**Tc00.1047053506559.470, Ribosomal protein L35A, putative, Trypanosoma cruzi**

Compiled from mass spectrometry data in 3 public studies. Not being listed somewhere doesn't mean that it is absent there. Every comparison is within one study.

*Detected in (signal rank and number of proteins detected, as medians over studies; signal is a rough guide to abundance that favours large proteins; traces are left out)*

- epimastigotes  rank 65 of 7500 (1 study)
- amastigotes  rank 130 of 4700 (1 study)
- cultured cells  rank 130 of 1900 (1 study)
- trypomastigotes  rank 230 of 3400 (1 study)
- cultured cells  rank 650 of 2600 (2 studies, 160 to 1100)
- cultured cells (Trypanosoma cruzi with Rattus norvegicus)  rank 2000 of 3100 (1 study)

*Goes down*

- Trypanosoma cruzi CL Brener parasites; amastigote vs epimastigote stage: 2.1× (n=8)
- Trypanosoma cruzi Sylvio X10 metacyclic trypomastigotes purified from culture vs Trypanosoma cruzi Sylvio X10 epimastigotes from axenic culture; metacyclic trypomastigotes vs epimastigotes: 5.6× (n=4)
- Trypanosoma cruzi Sylvio X10 amastigotes purified from infected H9-C2 cardiomyocyte cultures vs Trypanosoma cruzi Sylvio X10 epimastigotes from axenic culture; amastigotes vs epimastigotes: 3.2× (n=4)